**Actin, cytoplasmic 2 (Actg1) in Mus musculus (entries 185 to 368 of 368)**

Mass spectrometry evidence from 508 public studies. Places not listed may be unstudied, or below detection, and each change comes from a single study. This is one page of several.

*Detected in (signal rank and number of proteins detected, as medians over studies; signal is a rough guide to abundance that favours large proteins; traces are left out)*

• mammary tumor cells	rank 350 of 2700 (1 study)
• glomerulus	rank 520 of 5300 (2 studies, 3 to 1000)
• small cell lung cancer cells	rank 560 of 5700 (1 study)
• blood progenitor cells	rank 690 of 8300 (1 study)
• blood plasma	rank 210 of 610 (4 studies, 110 to 350)
• C2C12 myotubes	rank 630 of 5300 (2 studies, 18 to 1300)
• pre-B cells	rank 490 of 3000 (2 studies, 1 to 970)
• Neuro-2a cells	rank 470 of 2700 (2 studies, 2 to 930)
• lung neutrophils	rank 620 of 4000 (2 studies, 370 to 880)
• quadriceps muscle	rank 670 of 4200 (2 studies, 36 to 1300)
• BV-2 cells	rank 840 of 6100 (4 studies, 2 to 4200)
• cortical thymic epithelial cells	rank 620 of 2900 (1 study)
• primary hepatocytes	rank 820 of 4900 (2 studies, 650 to 980)
• amniotic fluid	rank 290 of 530 (1 study)
• activated splenocytes	rank 900 of 5000 (1 study)
• induced regulatory T cells	rank 790 of 3800 (1 study)
• CT26 cells	rank 600 of 2100 (1 study)
• rectus femoris muscle	rank 720 of 2700 (1 study)
• Pfa1 embryonic fibroblasts	rank 620 of 1900 (1 study)
• gastrocnemius muscle	rank 970 of 3500 (2 studies, 610 to 1300)
• cardiac outflow tract	rank 1300 of 6200 (1 study)
• kidney glomerulus	rank 1800 of 8800 (1 study)
• lung tumor	rank 1600 of 5500 (1 study)
• EpH4 cells	rank 1000 of 1800 (1 study)
• immortalized macrophages	rank 1100 of 1900 (1 study)
• neuroblastoma tumor	rank 2300 of 8200 (2 studies, 360 to 4200)
• RAW264.7 cells (Mus musculus with Streptococcus suis)	rank 1700 of 2800 (1 study)
• activated B cells	rank 3000 of 7800 (2 studies, 820 to 5200)
• hepatoma cells	rank 4100 of 8600 (1 study)

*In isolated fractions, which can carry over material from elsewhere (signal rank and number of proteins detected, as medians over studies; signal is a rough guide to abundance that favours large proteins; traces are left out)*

• hepatic stellate cells, membranes	rank 1 of 3900 (1 study)
• primary myoblasts, cytoplasm	rank 1 of 3800 (1 study)
• mesothelial cells, membranes	rank 1 of 3700 (1 study)
• embryonic fibroblasts, membranes	rank 1 of 3700 (1 study)
• GT1-7 cells, mitochondria	rank 1 of 3400 (1 study)
• E0771 LM2 cells, plasma membrane	rank 1 of 3300 (1 study)
• embryonic stem cells, cytosol	rank 1 of 3300 (1 study)
• intestinal organoids, mitochondria	rank 1 of 2700 (1 study)
• mesothelial cells, cytosol	rank 1 of 2600 (1 study)
• iKras PDAC cells, OOPS organic phase	rank 1 of 2600 (1 study)
• cerebral cortex, synaptoneurosomes	rank 1 of 2300 (1 study)
• brain microvessels, microvascular fragments	rank 2 of 9100 (1 study)
• embryonic fibroblasts, cytoplasm	rank 1 of 2000 (1 study)
• cerebral cortex, synaptic fraction	rank 1 of 1700 (1 study)
• splenic dendritic cells, intracellular compartment	rank 1 of 1500 (1 study)
• C2C12 cells, nucleus	rank 2 of 5800 (1 study)
• splenic dendritic cells, plasma membrane	rank 1 of 1400 (1 study)
• cultured cancer cell lines, extracellular vesicles	rank 1 of 1400 (1 study)
• TKE2 cells, extracellular vesicles	rank 1 of 1200 (1 study)
• cerebral cortex, synaptosomes	rank 2 of 4100 (2 studies)
• hippocampus, cytosol	rank 3 of 7800 (1 study)
• 4T1 cells, big extracellular vesicles	rank 1 of 620 (1 study)
• bone marrow-derived dendritic cells, phagosomes	rank 2 of 2300 (1 study)
• HCA1 hepatocellular carcinoma cells, extracellular vesicles	rank 1 of 560 (1 study)
• neocortex, 80S ribosomes	rank 2 of 2200 (1 study)
• cerebral cortex, cytosol	rank 4 of 8200 (1 study)
• macrophages, ribosomes	rank 2 of 1400 (1 study)
• placenta, extracellular vesicles	rank 2 of 1200 (1 study)
• spleen macrophages, culture medium	rank 1 of 280 (1 study)
• iKras PDAC cells, RNA-bound proteins (OOPS interface)	rank 3 of 2200 (1 study)
• hepatic stellate cells, cytosol	rank 4 of 3100 (1 study)
• C2C12 cells, cytoplasm	rank 7 of 6900 (1 study)
• 4T1 cells, small extracellular vesicles	rank 2 of 540 (1 study)
• brain, mitochondria	rank 5 of 3100 (1 study)
• embryonic stem cells, nucleus	rank 6 of 4200 (3 studies, 1 to 7)
• dental epithelium, cytoplasm	rank 3 of 790 (1 study)
• keratinocytes, culture medium	rank 2 of 330 (1 study)
• dental epithelium, nucleus	rank 5 of 2000 (1 study)
• epiblast stem cells, chromatin	rank 8 of 4000 (1 study)
• B16-F10 cells, extracellular vesicles	rank 5 of 1500 (1 study)
• embryonic stem cells, nuclear extract	rank 8 of 3200 (2 studies, 1 to 14)
• Neuro-2a cells, soluble fraction	rank 5 of 1300 (1 study)
• Neuro-2a cells, insoluble fraction	rank 4 of 800 (1 study)
• embryonic stem cells, mitotic chromosomes	rank 8 of 3100 (1 study)
• B16-F1R2 cells, extracellular vesicles	rank 6 of 1500 (1 study)
• sciatic nerve, myelin	rank 5 of 1000 (1 study)
• MC38 cells, culture medium	rank 7 of 1800 (1 study)
• brain, extracellular vesicles	rank 7 of 1700 (4 studies, 1 to 75)
• 67NR cells, extracellular vesicles	rank 4 of 510 (1 study)
• frontal cortex, synaptosomes	rank 10 of 3000 (1 study)
• reprogrammed hepatocytes, culture medium	rank 8 of 1700 (1 study)
• B16-F1 cells, extracellular vesicles	rank 8 of 1500 (1 study)
• brain, membranes	rank 10 of 2300 (2 studies, 7 to 13)
• dermal fibroblasts, culture medium	rank 8 of 1100 (2 studies, 6 to 9)
• MIN6 cells, extracellular vesicles	rank 8 of 1100 (1 study)
• C2C12 cells, extracellular vesicles	rank 6 of 540 (1 study)
• kidney, decellularized extracellular matrix	rank 3 of 110 (1 study)
• brain, nucleus	rank 17 of 3100 (1 study)
• early differentiated embryonic stem cells, chromatin	rank 21 of 4200 (1 study)
• K7M2 cells, extracellular vesicles	rank 10 of 700 (1 study)
• striatum, crude synaptosomes	rank 11 of 830 (1 study)
• striatum, extracellular vesicles	rank 11 of 790 (1 study)
• bone marrow, cytoplasm	rank 34 of 7300 (1 study)
• liver, extracellular vesicles	rank 15 of 1400 (1 study)
• liver, nucleus	rank 22 of 2800 (1 study)
• striatum, synaptic membranes	rank 22 of 2700 (2 studies, 5 to 39)
• Matrigel, extracellular matrix	rank 10 of 460 (1 study)
• embryonic fibroblasts, chromatin gradient fraction 2	rank 24 of 1900 (1 study)
• brain, pericentric heterochromatin	rank 31 of 2800 (1 study)
• C2C12 myotubes, culture medium	rank 30 of 1200 (1 study)
• liver, decellularized extracellular matrix	rank 11 of 140 (1 study)
• liver, pericentric heterochromatin	rank 45 of 2100 (1 study)
• neocortex, polysomes	rank 46 of 2000 (1 study)
• embryonic fibroblasts, chromatin gradient fraction 3	rank 34 of 990 (1 study)
• embryonic fibroblasts, chromatin gradient fraction 4	rank 51 of 1900 (1 study)
• cerebellum, synaptic membranes	rank 65 of 3000 (1 study)
• retina, membranes	rank 40 of 1100 (1 study)
• bone marrow, membranes	rank 110 of 8500 (1 study)
• embryonic stem cells, chromatin	rank 71 of 3200 (3 studies, 9 to 170)
• prostate dorsolateral lobe, extracellular matrix	rank 55 of 1200 (1 study)
• mouse embryonic fibroblasts, extracellular vesicles	rank 38 of 380 (1 study)
• hippocampus, synaptosomes	rank 140 of 5000 (3 studies, 2 to 830)
• astrocytes, culture medium	rank 120 of 3400 (1 study)
• blood plasma, VLDL	rank 35 of 240 (1 study)
• heart, membranes	rank 150 of 3800 (2 studies, 83 to 220)
• forebrain excitatory neurons, nucleus	rank 180 of 2100 (1 study)
• kidney, mitochondria	rank 180 of 1600 (1 study)
• brown adipose tissue, mitochondria	rank 240 of 2700 (2 studies, 84 to 400)
• GT1-7 cells, light organelle pellet	rank 300 of 3500 (1 study)
• bone marrow-derived macrophages, culture medium	rank 210 of 1200 (1 study)
• skeletal muscle, mitochondria	rank 200 of 1000 (1 study)
• T cells, extracellular vesicles	rank 160 of 620 (1 study)
• liver, membranes	rank 650 of 3500 (1 study)
• striatum synaptosomes, synaptosomes	rank 560 of 2500 (1 study)
• prefrontal cortex, synaptic membranes	rank 670 of 3100 (1 study)
• brain, synaptoneurosomes	rank 890 of 4300 (1 study)

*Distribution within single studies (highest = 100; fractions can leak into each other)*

• right atrium 100, left atrium 75, right ventricle 62, left ventricle 34
• mesangial cells 100, podocytes 79, glomerular endothelial cells 38
• lung 100, spleen 68, thymus 54, kidney 11
• cultured microglia 100, microglia 17, BV-2 cells 11
• brain 100, kidney 72, liver 35

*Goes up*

• conditioned medium of lethally irradiated mouse 3T3-J2 fibroblast feeder cells; low-quality vs standard-quality feeder layer, medium at 16 h: 1.7× (n=3)
• cytoplasmic fraction of bone marrow cells from INR leukemic mice co-cultured with bone marrow endothelial cells; Compound 27 Elovl1 inhibitor (5 days) vs vehicle: 1.6× (n=3)
• membrane fraction of bone marrow cells from INR leukemic mice co-cultured with bone marrow endothelial cells; Compound 27 Elovl1 inhibitor (7 days) vs vehicle: 1.9× (n=3)
• bronchoalveolar lavage fluid of mice after intratracheal instillation; carbon black (162 µg, day 1) vs vehicle control: 2× (n=3)
• C2C12 mouse myotubes; sorafenib vs DMSO: 1.5× (n=3)
• faeces of mice; 2'-fucosyllactose supplementation vs none, both on a high-fat diet: 8.3× (n=9)
• liver of mice; advanced NASH (fibrotic) vs normal: 1.7× (n=8)
• matrix vesicles isolated from extracellular matrix of MC3T3-E1 mouse osteoblast cultures; day 21 vs day 7 of osteogenic differentiation: 2.6× (n=3)
• oocytes isolated from mouse ovaries; postnatal day 5 vs day 2: 1.6× (n=6)
• primary myoblasts isolated from mouse gastrocnemius muscle and expanded in culture; ERK inhibitor (24 h) vs DMSO: 1.6× (n=3)
• retinas of young adult C57BL/6J mice raised in the dark until P28 then in cyclic light; rd10 retinal degeneration vs wild type: 1.5× (n=6)
• right ventricle of mice; Pkp2 conditional knockout vs control: 2.1× (n=5)
• visceral white adipose tissue of adult male C57BL/6 mice; high-fat diet vs control diet: 2.1× (n=6)

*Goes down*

• primary B cells from mouse lymph nodes; activated vs naive: 1.7× (n=3)
• splenic CD23+ B cells from mice, purified and stimulated in vitro; TLR9 ligand added vs none, in wild-type B cells stimulated with anti-IgM and anti-CD40: 2.5× (n=4)
• splenic CD23+ B cells from mice, purified and stimulated in vitro; TLR9 ligand added vs none, in Rock1 knockout B cells stimulated with anti-IgM and anti-CD40: 2.6× (n=4)
• B cells purified from lymph nodes of adult C57BL/6 mice; anti-CD40 + IL-4 (40 h) vs naive: 1.6× (n=3)
• B cells purified from lymph nodes of adult C57BL/6 mice; anti-IgM + IL-4 (40 h) vs naive: 1.7× (n=3)
• crude mitochondrial fraction from brown adipose tissue of adult mice; cold (6 °C) for 24 h vs thermoneutrality (30 °C): 1.8× (n=3)
• crude mitochondrial fraction from brown adipose tissue of adult mice; cold (6 °C) for 3 days vs thermoneutrality (30 °C): 1.5× (n=3)
• cochleae of male BALB/c mice vs cochleae of adult male BALB/c mice; neonatal vs normal-hearing adult: 1.9× (n=3)
• faeces of mice; high-fat diet vs control diet: 11× (n=9)
• leukemia stem cell-enriched GFP+Kit+ bone marrow cells from mice transplanted with LSK cells transduced with an oncogene; AML1-ETO-driven vs MLL-AF9-driven leukemia: 4.7× (n=4)
• lung tissue of mice; bleomycin vs saline, in Vcan heterozygous mice: 1.6× (n=3)
• mouse macrophages in culture; Neisseria OMVs (50 µg/mL, 24 h) vs PBS: 4.2× (n=3)
• extracellular vesicles from mouse macrophage cultures; Ba-EVs (periodontitis model) vs control EVs: 1.3× (n=3)
• naive CD4+ T cells purified from spleens of mice; 24 h activation with anti-CD3/CD28 vs resting, young mice: 1.7× (n=3)

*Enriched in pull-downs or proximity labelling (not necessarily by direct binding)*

• anti-GFP pull-downs from mouse CAD cells; GFP-Eps8 pull-down vs GFP alone, both untreated: 16× (n=5)
• anti-GFP pull-downs from mouse CAD cells; GFP-Eps8 pull-down vs GFP alone, both treated with 50 µM CK-666 for 1 h: 22× (n=5)
• GFP-trap pull-downs from mouse CAD cells; GFP-Eps8-deltaCAP pull-down vs GFP alone, both DMSO: 12× (n=4)
• anti-FLAG pull-downs from Hdac1/2 double-knockout mouse embryonic stem cells; wild-type HDAC1-Flag pull-down vs no-rescue control pull-down: 3× (n=4)
• streptavidin pull-downs from medial forebrain bundle of adult mice with APEX2 expressed in dopaminergic neurons; APEX2 labeling vs APEX2-negative control: 2.2× (n=4)
• streptavidin pull-downs from mouse P19 cells expressing gamma1-COP-ultraID vs streptavidin pull-downs from mouse P19 cells expressing ultraID-Ago2; gamma1-COP-ultraID pull-down vs Ago2-ultraID pull-down, mock-treated: 2.8× (n=3)
• streptavidin pull-downs from mouse P19 cells expressing gamma2-COP-ultraID vs streptavidin pull-downs from mouse P19 cells expressing ultraID-Ago2; gamma2-COP-ultraID pull-down vs Ago2-ultraID pull-down, mock-treated: 2.4× (n=3)

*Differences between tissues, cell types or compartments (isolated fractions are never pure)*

• Mus musculus 4T1 cells; big EVs vs small EVs: 3× higher (n=3)
• Mus musculus synaptic membranes; cerebellum vs hippocampus, males: 2.5× higher (n=4)
• Mus musculus; cTECs vs mTECs: 1.4× higher (n=3)
• Mus musculus; dorsal spinal cord vs dorsal root ganglia: 1.7× lower (n=6)
• Mus musculus; kidney vs brain: 1.4× lower (n=2)
• Mus musculus; abscess vs cortex, 4 days post infection: 2.4× higher (n=3)
• heart tissue of mice; left atrium vs left ventricle: 2.2× higher (n=3)
• Mus musculus; liver vs brain: 2.9× lower (n=2)
• Mus musculus; lung vs kidney: 7.6× higher (n=3)
• Mus musculus; mesangial cells vs endothelial cells: 2.7× higher (n=5)
• mouse neural stem cells; nucleus vs cytosol: 1.7× lower (n=4)
• Mus musculus; podocytes vs endothelial cells: 2.1× higher (n=5)
• heart tissue of mice; right atrium vs right ventricle: 1.5× higher (n=3)

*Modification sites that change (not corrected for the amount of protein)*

• S239 phosphorylation (P63260): ULK1/ULK2 double knockout mouse embryonic fibroblasts; human ULK1 re-expression vs vector control, both starved in HBSS: 5.1× higher (n=5)
• S239 phosphorylation (P63260): mouse embryonic fibroblast lysate immobilized on beads, on-bead in vitro kinase assay; wild-type ULK1 vs kinase-dead ULK1: 33× higher (n=3)
• S33 phosphorylation (P63260): mouse NMuMG mammary epithelial cells stably expressing the indicated construct; Fgfr2 lacking exon 18 overexpression vs GFP: quantified only in GFP control (n=4)
• S33 phosphorylation (P63260): mouse NMuMG mammary epithelial cells stably expressing the indicated construct; Fgfr2 lacking exon 18 vs full-length Fgfr2: quantified only in Fgfr2-FL (n=4)
• S52 phosphorylation (P63260): ULK1/ULK2 double knockout mouse embryonic fibroblasts; human ULK1 re-expression vs vector control, both starved in HBSS: 5.9× higher (n=5)
• S52 phosphorylation (P63260): mouse embryonic fibroblast lysate immobilized on beads, on-bead in vitro kinase assay; wild-type ULK1 vs kinase-dead ULK1: 17× higher (n=3)
• Y218 phosphotyrosine (P63260): mouse NMuMG mammary epithelial cells stably expressing the indicated construct; Fgfr2 lacking exon 18 vs full-length Fgfr2: 4.1× higher (n=3)